## GDT1 (Divalent cation/proton antiporter GDT1), Saccharomyces cerevisiae

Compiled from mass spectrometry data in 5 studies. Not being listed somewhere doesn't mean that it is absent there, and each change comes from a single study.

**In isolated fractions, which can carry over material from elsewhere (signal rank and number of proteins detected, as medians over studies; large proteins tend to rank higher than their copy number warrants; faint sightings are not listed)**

- cultured cells, carbonate-washed membranes [no. 380 of 2900 (1 study)]
- cultured cells, 24,000 g pellet [no. 910 of 3400 (1 study)]
- cultured cells, crude membranes [no. 980 of 3500 (1 study)]
- cultured cells, 12,000 g pellet [no. 1000 of 3600 (1 study)]

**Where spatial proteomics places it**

- Golgi apparatus [yeast cells]
- golgi apparatus [yeast cells]

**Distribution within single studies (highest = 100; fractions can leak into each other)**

- fractions of cultured cells: carbonate-washed membranes 100, ER membranes, Rtn1 immunoisolation 63, crude membranes 41, whole 11
- fractions of cultured cells: 24,000 g pellet 100, 12,000 g pellet 95, 6,000 g pellet 56, 78,000 g pellet 44, down to 3,000 g pellet 40

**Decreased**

- PMR1 deletion vs wild type — Saccharomyces cerevisiae cells grown on synthetic minimal glucose medium for 24 h — 2.8× (n=3)